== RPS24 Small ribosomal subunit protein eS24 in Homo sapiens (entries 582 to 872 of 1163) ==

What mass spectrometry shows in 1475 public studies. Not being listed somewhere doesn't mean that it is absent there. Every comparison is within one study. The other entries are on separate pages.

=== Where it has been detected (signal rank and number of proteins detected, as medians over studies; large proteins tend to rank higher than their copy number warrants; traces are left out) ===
brain	no. 1000 of 5100 (3 studies, 450 to 1500)
hepatocytes	no. 880 of 3500 (7 studies, 400 to 1600)
CFPAC-1 cells	no. 690 of 2200 (2 studies, 670 to 710)
primary hepatocytes	no. 1000 of 4900 (3 studies, 350 to 1500)
NB4 cells	no. 1000 of 4900 (2 studies, 820 to 1300)
melanoma	no. 1300 of 7300 (3 studies, 590 to 1700)
amnion	no. 680 of 2100 (1 study)
induced regulatory T cells	no. 880 of 3500 (1 study)
coronary artery smooth muscle cells	no. 900 of 3600 (2 studies, 810 to 1000)
MM6 cells	no. 1200 of 5900 (1 study)
neuroblastoma cells	no. 930 of 3800 (1 study)
trophoblast stem cells	no. 1100 of 5200 (2 studies, 810 to 1400)
nasal mucosa	no. 950 of 4000 (1 study)
breast lobules	no. 460 of 900 (1 study)
gingival epithelial cells	no. 510 of 1100 (1 study)
A431/CCKBR cells	no. 900 of 3500 (1 study)
myoblasts (Homo sapiens with Zika virus)	no. 880 of 3300 (1 study)
HFFF2 cells	no. 1300 of 6700 (1 study)
epidermis	no. 590 of 1400 (4 studies, 270 to 1500)
paraganglioma	no. 910 of 3500 (1 study)
esophagus	no. 710 of 2100 (5 studies, 200 to 1100)
iPSC-derived neural stem cells (Homo sapiens with Zika virus)	no. 600 of 1500 (1 study)
prostate cancer organoids	no. 1300 of 7100 (1 study)
iPSC-derived neural stem cells	no. 600 of 1500 (1 study)
colon organoids	no. 900 of 3300 (3 studies, 540 to 950)
bladder cancer cell lines	no. 1100 of 4900 (1 study)
MKN45 cells	no. 780 of 2400 (1 study)
cerebellar cortex	no. 450 of 790 (1 study)
high-grade glioma	no. 940 of 3500 (2 studies, 550 to 1300)
tubulointerstitium	no. 580 of 1300 (1 study)
liver	no. 1100 of 4700 (20 studies, middle half 840 to 1400)
neuroepithelial stem cells	no. 920 of 3200 (1 study)
lung	no. 1000 of 4000 (8 studies, middle half 840 to 1400)
KURAMOCHI cells	no. 1200 of 5100 (1 study)
BT12 cells	no. 790 of 2400 (1 study)
LNCaP cells	no. 1100 of 5000 (8 studies, middle half 880 to 1300)
skin dermal-epidermal junction	no. 490 of 920 (1 study)
medulloblastoma tumor	no. 1500 of 8300 (1 study)
pelvis bone marrow	no. 1200 of 5500 (1 study)
liver spheroids	no. 1000 of 3700 (2 studies, 830 to 1200)
olfactory mucosa	no. 950 of 3300 (1 study)
brown adipocytes	no. 910 of 3100 (1 study)
SK-BR-3 cells	no. 1200 of 5600 (3 studies, 180 to 1300)
prostate tumor xenograft	no. 650 of 1500 (1 study)
intrahepatic cholangiocarcinoma cell lines	no. 860 of 2700 (1 study)
appendix	no. 760 of 2000 (1 study)
honeycomb cyst airway	no. 1000 of 3500 (1 study)
cartilage chondrocytes	no. 940 of 3100 (1 study)
HEK293T cells (Homo sapiens with Human immunodeficiency virus 1)	no. 500 of 880 (1 study)
right atrial appendage	no. 1100 of 3900 (1 study)
fibroblastic foci	no. 760 of 2000 (2 studies, 320 to 1200)
triple-negative breast cancer cells	no. 820 of 2300 (1 study)
Flp-In T-REx 293 cells	no. 1600 of 8300 (1 study)
bronchoalveolar lavage fluid	no. 1200 of 4600 (1 study)
naive pluripotent stem cells	no. 1100 of 4300 (1 study)
alveolar type 2 epithelial cells	no. 880 of 2600 (1 study)
CHLA-266 cells	no. 900 of 2700 (1 study)
THP-1 macrophages (Homo sapiens with Vaccinia virus)	no. 1500 of 7200 (1 study)
iPSC-derived skeletal muscle cells	no. 590 of 1200 (1 study)
anterior lens capsule	no. 1300 of 5500 (1 study)
MCF7 and T47D cells	no. 1500 of 7400 (1 study)
heart left ventricle	no. 1300 of 5500 (3 studies, 1200 to 2000)
iPSC-derived midbrain dopaminergic neurons	no. 1400 of 6800 (2 studies, 850 to 2000)
tumor pericytes	no. 1300 of 5600 (1 study)
lateral ganglionic eminence	no. 490 of 770 (1 study)
NCI-H929 cells	no. 1600 of 8500 (1 study)
iPS cells	no. 1000 of 3400 (5 studies, 190 to 1100)
neural stem cell spheroids	no. 910 of 2600 (1 study)
hESC-derived organoids	no. 1500 of 7200 (1 study)
synovial fibroblasts	no. 1400 of 6000 (1 study)
ileum	no. 1100 of 3500 (1 study)
PeTa cells	no. 1100 of 3700 (1 study)
iPSC-derived neural stem cells (Homo sapiens with Dengue virus)	no. 690 of 1500 (1 study)
skeletal muscle myotubes	no. 1100 of 3400 (2 studies, 430 to 1700)
intervertebral disc (Homo sapiens with Mycobacterium tuberculosis)	no. 670 of 1400 (1 study)
skin	no. 1100 of 3400 (9 studies, middle half 500 to 1200)
LNCaP-abl cells	no. 780 of 1900 (1 study)
Tig120 fibroblasts	no. 1100 of 3500 (1 study)
Patu-T cells	no. 960 of 2800 (1 study)
gastric tumor tissue	no. 700 of 1500 (1 study)
BxPC-3 cells	no. 1100 of 3300 (3 studies, 580 to 1100)
OCI-Ly1 cells	no. 1700 of 7900 (1 study)
NCI-H292 cells	no. 840 of 2000 (1 study)
chronic lymphocytic leukemia cells	no. 1200 of 4000 (2 studies, 1100 to 1300)
Expi293F cells	no. 1100 of 3400 (1 study)
coronary artery	no. 560 of 880 (1 study)
bone marrow leukemic blasts	no. 880 of 2200 (1 study)
trigeminal ganglion	no. 900 of 2300 (1 study)
adrenal medulla	no. 930 of 2400 (1 study)
NLF cells	no. 1100 of 3600 (1 study)
granulosa cells	no. 1200 of 4000 (4 studies, 890 to 1300)
MDA-MB-231-LM2 cells	no. 1400 of 5600 (1 study)
NUGC-4 cells	no. 920 of 2300 (1 study)
epidermal keratinocytes	no. 1000 of 2900 (3 studies, 130 to 1300)
cancer-associated fibroblasts	no. 1600 of 6700 (2 studies, 1100 to 2000)
peripheral blood leukocytes	no. 1200 of 4100 (1 study)
sperm	no. 1300 of 4500 (6 studies, 210 to 4300)
embryoid bodies	no. 1600 of 7200 (1 study)
adrenal gland	no. 1500 of 6300 (3 studies, 890 to 1900)
retina	no. 1200 of 4100 (2 studies, 380 to 2100)
tumor interstitial fluid	no. 910 of 2200 (1 study)
ascending colon	no. 920 of 2300 (1 study)
vertebra	no. 1500 of 5700 (1 study)
gastric tumor stroma	no. 760 of 1500 (1 study)
myocardium	no. 1000 of 2800 (1 study)
KM12L4a cells	no. 1500 of 5600 (1 study)
urothelial tumor cells	no. 1200 of 3700 (1 study)
OMM2.3 cells	no. 1100 of 3300 (1 study)
midbrain organoids	no. 1600 of 6300 (1 study)
brain microvascular endothelial cells	no. 1400 of 4900 (5 studies, 680 to 2700)
white matter	no. 1200 of 3600 (3 studies, 780 to 1600)
UM-UC-3 cells	no. 1300 of 4100 (2 studies, 900 to 1700)
proximal tubular epithelial cells	no. 1600 of 6400 (1 study)
pheochromocytoma cells	no. 1200 of 3600 (1 study)
heart	no. 1200 of 3500 (4 studies, 1000 to 1400)
BeWo b30 cells	no. 1300 of 4000 (1 study)
HCA2 fibroblasts	no. 900 of 2000 (1 study)
B cells	no. 1400 of 4900 (2 studies, 710 to 2100)
germinal vesicle oocytes	no. 1600 of 6000 (1 study)
bronchial epithelial cells (Homo sapiens with Severe acute respiratory syndrome coronavirus 2)	no. 1500 of 5400 (1 study)
pluripotent stem cell-derived neurons	no. 1300 of 4100 (1 study)
cerebellar white matter	no. 620 of 890 (1 study)
cervical squamous cell carcinoma cells	no. 1700 of 6300 (1 study)
outer annulus fibrosus	no. 810 of 1500 (1 study)
skeletal muscle	no. 1100 of 3000 (9 studies, middle half 820 to 1300)
uterine fluid	no. 1000 of 2400 (1 study)
COR-L24 cells	no. 1900 of 8500 (1 study)
BPH1 cells	no. 830 of 1600 (1 study)
monocytes	no. 1100 of 3000 (3 studies, 790 to 2000)
TT cells	no. 1900 of 8100 (1 study)
3D intestinal model (Homo sapiens with Entamoeba histolytica)	no. 750 of 1200 (1 study)
chorionic villi	no. 830 of 1500 (1 study)
glomerulus	no. 920 of 1900 (3 studies, 310 to 1100)
iPSC-derived cortical neurons	no. 1600 of 5500 (2 studies, 1200 to 2000)
bronchial epithelial cells (Homo sapiens with Severe acute respiratory syndrome-related coronavirus)	no. 1600 of 5400 (1 study)
JJN-3 cells	no. 2000 of 8400 (1 study)
WI-38 cells	no. 1100 of 2500 (1 study)
prefrontal cortex	no. 2000 of 8500 (1 study)
RC-K8 cells	no. 1900 of 7800 (1 study)
upper respiratory tract swabs (Homo sapiens with Severe acute respiratory syndrome coronavirus 2)	no. 760 of 1200 (1 study)
skull	no. 1400 of 4200 (2 studies, 1100 to 1700)
kidney	no. 1200 of 3000 (5 studies, 300 to 1700)
cerebral cortex	no. 1600 of 5500 (5 studies, 440 to 2000)
mitral valve	no. 1200 of 3000 (1 study)
lymphoblastoid cells	no. 1300 of 3600 (2 studies, 900 to 1800)
RT-112 cells	no. 1100 of 2600 (2 studies, 580 to 1700)
3D bone model	no. 1300 of 3300 (1 study)
placenta	no. 890 of 1500 (2 studies, 810 to 960)
monocyte-derived dendritic cells	no. 1000 of 2100 (1 study)
thrombus	no. 1100 of 2300 (1 study)
kidney cortex	no. 1300 of 3100 (3 studies, 200 to 1300)
pleura	no. 1700 of 5500 (1 study)
SUIT-2.028 cells	no. 960 of 1700 (1 study)
Ewing sarcoma cells	no. 2000 of 7300 (1 study)
pancreatic tumor epithelium	no. 1300 of 3200 (1 study)
tear fluid	no. 1300 of 3100 (4 studies, 820 to 1400)
CaOV3 cells	no. 1600 of 5000 (1 study)
choroid plexus organoids	no. 1800 of 6300 (1 study)
urothelial tumoroids	no. 1400 of 3800 (1 study)
frontal cortex	no. 1500 of 4200 (2 studies, 1100 to 2000)
GSC456 glioblastoma stem cells	no. 2000 of 7000 (1 study)
KBM-7 cells	no. 2000 of 7500 (1 study)
vertebra bone marrow	no. 1700 of 5400 (1 study)
subcutaneous adipose tissue	no. 1500 of 3900 (2 studies, 1400 to 1600)
retinal pigment epithelium	no. 2000 of 7100 (1 study)
451Lu cells	no. 1500 of 4000 (1 study)
medulloblastoma	no. 2100 of 7700 (2 studies, 1400 to 2700)
endothelial cells	no. 1200 of 2700 (2 studies, 520 to 1900)
ReN-derived astrocytes	no. 1200 of 2300 (1 study)
oocytes	no. 1100 of 1900 (1 study)
left ventricle	no. 1700 of 5000 (5 studies, 500 to 2500)
acute myeloid leukemia cells	no. 1600 of 4300 (1 study)
NBL-S cells	no. 1500 of 3900 (1 study)
sputum	no. 1100 of 1900 (2 studies, 820 to 1300)
colon mucosa	no. 1500 of 3700 (4 studies, 1200 to 1800)
adipocytes	no. 1400 of 3000 (1 study)
meningioma	no. 1200 of 2100 (1 study)
HFE cells	no. 1000 of 1700 (1 study)
Burkitt lymphoma tumor	no. 1700 of 4900 (1 study)
UPMM3 cells	no. 1400 of 3200 (1 study)
LM2 cells	no. 2200 of 7400 (1 study)
soleus muscle	no. 1700 of 4700 (2 studies, 1300 to 2200)
kidney tubulointerstitium	no. 2100 of 6800 (1 study)
SW1710 cells	no. 1300 of 2500 (1 study)
differentiated SH-SY5Y cells	no. 930 of 1300 (1 study)
dentate gyrus	no. 1800 of 4900 (1 study)
meninges	no. 1400 of 2800 (2 studies, 1200 to 1500)
skin mast cells	no. 1400 of 2900 (1 study)
brainstem	no. 1700 of 4000 (1 study)
visceral adipose tissue	no. 1300 of 2400 (2 studies, 1100 to 1400)
PANC-1 and stellate cell co-culture	no. 1200 of 2200 (1 study)
right atrium	no. 1900 of 5200 (2 studies, 1700 to 2200)
hippocampus	no. 1900 of 5000 (2 studies, 650 to 3100)
bone marrow stromal cells	no. 1400 of 2800 (2 studies, 950 to 1900)
CHP-212 cells	no. 1200 of 1900 (1 study)
pancreatic stroma	no. 1200 of 2000 (1 study)
skull bone marrow	no. 1800 of 4300 (1 study)
left atrium	no. 2000 of 5300 (1 study)
oral squamous cell carcinoma tissue	no. 1100 of 1700 (1 study)
Purkinje cells	no. 1600 of 3400 (1 study)
MNT-1 cells	no. 2100 of 5800 (2 studies, 1900 to 2300)
SGBS preadipocytes	no. 1400 of 2600 (1 study)
dental pulp stem cells	no. 1900 of 4400 (1 study)
interventricular septum	no. 2100 of 5400 (1 study)
differentiated neurons	no. 1600 of 3200 (1 study)
infrarenal aorta	no. 1400 of 2300 (1 study)
skeletal muscle fibers	no. 1200 of 1800 (3 studies, 1000 to 1400)
urine	no. 1400 of 2300 (1 study)
temporal cortex	no. 2200 of 5300 (1 study)
pancreatic tumor stroma	no. 1300 of 1900 (1 study)
type 1 skeletal muscle fibers	no. 1300 of 1900 (1 study)
internal thoracic artery endothelial cells	no. 1700 of 3000 (1 study)
renal proximal tubular epithelial cells	no. 2700 of 7500 (1 study)
neutrophils	no. 1700 of 3200 (3 studies, 960 to 2200)
peripheral blood mononuclear cells	no. 2400 of 6100 (4 studies, 520 to 2700)
92-1 cells	no. 1700 of 2900 (1 study)
renal proximal tubular epithelial cells (Homo sapiens with BK polyomavirus)	no. 2700 of 7500 (1 study)
adipose tissue mast cells	no. 1700 of 3000 (1 study)
LX-2 cells	no. 2700 of 7300 (2 studies, 510 to 4800)
2-cell embryo	no. 2500 of 6100 (1 study)
urothelial cells (Homo sapiens with BK polyomavirus)	no. 2800 of 7500 (1 study)
blood neutrophils	no. 2000 of 4000 (7 studies, 810 to 2500)
testis	no. 2400 of 5700 (1 study)
epithelium overlying fibroblastic foci	no. 1600 of 2500 (1 study)
UPMD2 cells	no. 1800 of 3200 (1 study)
blood	no. 1900 of 3400 (1 study)
colon submucosa/wall	no. 1800 of 3000 (1 study)
hepatocyte-like cells	no. 1900 of 3300 (1 study)
glomeruli	no. 2000 of 3800 (2 studies, 810 to 3300)
ABC-1 cells	no. 1900 of 3300 (1 study)
left ventricle myocardium	no. 1800 of 2800 (1 study)
muscle-tendon tissue	no. 1800 of 3000 (1 study)
UPMM2 cells	no. 1900 of 3000 (1 study)
substantia nigra	no. 2500 of 5000 (2 studies, 1700 to 3200)
aortic valve	no. 2100 of 3800 (1 study)
small airway	no. 1800 of 2600 (1 study)
dorsolateral prefrontal cortex	no. 1900 of 2800 (1 study)
iPSC-derived neural cells	no. 3200 of 8300 (1 study)
urothelial cells	no. 3100 of 7500 (1 study)
iris	no. 1900 of 2800 (1 study)
HD-MB03 cells	no. 2400 of 4300 (2 studies, 2300 to 2500)
HFF cells infected with parasites (Toxoplasma gondii with Homo sapiens)	no. 2400 of 4000 (1 study)
cerebellum	no. 2400 of 3700 (2 studies, 2300 to 2400)
iPSC-derived retinal pigment epithelium	no. 3400 of 7600 (1 study)
premotor cortex	no. 2500 of 3700 (1 study)
temporal lobe	no. 2600 of 3800 (1 study)
kidney tubules	no. 3100 of 5000 (1 study)

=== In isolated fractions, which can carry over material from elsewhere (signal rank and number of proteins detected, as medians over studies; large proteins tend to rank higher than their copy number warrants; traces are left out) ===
HEK293F cells, sucrose cushion pellet	no. 21 of 2000 (1 study)
umbilical vein endothelial cells, mitochondria (Homo sapiens with Acinetobacter baumannii)	no. 34 of 2600 (1 study)
virions (Zaire ebolavirus with Homo sapiens)	no. 41 of 3300 (1 study)
iPSC-derived cardiac fibroblast matrix, decellularized extracellular matrix	no. 67 of 5700 (1 study)
AC16 cells, extracellular vesicles	no. 48 of 2000 (1 study)
HEK293 cells, polysome fractions 9-10	no. 68 of 2900 (1 study)
HEK293 cells, polysome fractions 11-20	no. 67 of 2300 (1 study)
MM.1S cells, cell surface	no. 82 of 2900 (1 study)
Huh7 cells, polysomes (Homo sapiens with Zika virus)	no. 48 of 960 (1 study)
HEK293 cells, exported nanoparticle-condensate complexes	no. 80 of 2500 (1 study)
HEK293F cells, cytosol	no. 86 of 2900 (1 study)
mammary epithelial cells, ribosomes	no. 48 of 880 (1 study)
lung, insoluble fraction	no. 66 of 1400 (1 study)
Huh7 cells, polysomes (Homo sapiens with Dengue virus)	no. 54 of 880 (1 study)
NGP cells, plasma membrane	no. 140 of 5500 (1 study)
BEAS-2B cells, cytoplasm	no. 120 of 3800 (1 study)
U2OS cells, microtubule-enriched residue	no. 110 of 2800 (1 study)
HEK293F cells, microsomes	no. 120 of 3500 (1 study)
Huh7 cells, polysomes (Homo sapiens with Poliovirus)	no. 66 of 990 (1 study)
Huh7 cells, polysomes	no. 73 of 990 (1 study)
fibroblasts, organelles (Homo sapiens with Murine respirovirus)	no. 190 of 6700 (1 study)
HPDE6-C7 cells, cell-derived extracellular matrix	no. 59 of 570 (1 study)
endothelial cells, extracellular vesicles	no. 83 of 1100 (1 study)
fibroblasts, organelles	no. 200 of 6700 (1 study)
umbilical vein endothelial cells, mitochondria	no. 140 of 2900 (1 study)
HEK293F cells, cytoplasm	no. 200 of 5700 (1 study)
IMR-90 cells, insoluble fraction	no. 230 of 7300 (1 study)
CD138+ myeloma plasma cells, cell surface	no. 64 of 510 (1 study)
A549 cells, nucleus	no. 120 of 1500 (1 study)
dermal fibroblasts, extracellular matrix	no. 120 of 1400 (1 study)
HEK293 cells, extracellular vesicles	no. 91 of 770 (1 study)
16HBE14o- cells, extracellular vesicles	no. 100 of 830 (1 study)
Expi293F cells, ribosomes	no. 71 of 410 (1 study)
U2OS cells, mitochondrial membranes	no. 220 of 3600 (1 study)
engineered vascular tissue, ECM-enriched extract (guanidine)	no. 320 of 7800 (1 study)
HEK293 cells, cytosol	no. 170 of 2200 (2 studies, 98 to 250)
rhabdomyosarcoma cells, membranes	no. 260 of 4500 (1 study)
iPSC-derived astrocytes, extracellular vesicles (Homo sapiens with JC polyomavirus)	no. 240 of 3600 (1 study)
AMO-1 cells, cell surface	no. 220 of 3000 (2 studies, 71 to 370)
L363 cells, cell surface	no. 220 of 3000 (1 study)
SH-SY5Y cells, extracellular neuromelanin-like granules	no. 180 of 1900 (1 study)
myeloma plasma cells, cell surface	no. 190 of 2000 (1 study)
U-87 MG cells, histones	no. 74 of 320 (1 study)
fibroblasts, ribosomes	no. 86 of 400 (1 study)